== PILS6, Protein PIN-LIKES 6, Arabidopsis thaliana ==

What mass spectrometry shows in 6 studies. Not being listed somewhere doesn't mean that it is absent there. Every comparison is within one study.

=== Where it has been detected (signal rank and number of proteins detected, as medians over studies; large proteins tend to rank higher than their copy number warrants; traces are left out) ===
- seed | rank 3500 of 7800 (1 study)
- root | rank 4200 of 7600 (3 studies, 2600 to 5100)

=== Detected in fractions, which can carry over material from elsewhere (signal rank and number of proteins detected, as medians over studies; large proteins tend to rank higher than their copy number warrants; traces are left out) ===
- seed, polysomes | rank 480 of 5300 (1 study)

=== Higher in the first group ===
- seeds of Arabidopsis thaliana accession Cvi-0 vs seeds of Arabidopsis thaliana accession Col-0; Cvi-0 vs Col-0, imbibed seeds, monosomal fraction: 7.2× (n=3)
- seeds of Arabidopsis thaliana accession Cvi-0 vs seeds of Arabidopsis thaliana accession Col-0; Cvi-0 vs Col-0, imbibed seeds, polysomal fraction: 8.3× (n=3)
- Arabidopsis thaliana Col-0 plants; nitrogen starvation vs control with nitrogen: 3.7× (n=4)

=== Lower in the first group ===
- seeds of Arabidopsis thaliana accession Col-0; imbibed (48 h) vs after-ripened seeds, monosomal fraction: 3.9× (n=3)
- seeds of Arabidopsis thaliana accession Col-0; imbibed (48 h) vs freshly harvested seeds, polysomal fraction: 16× (n=3)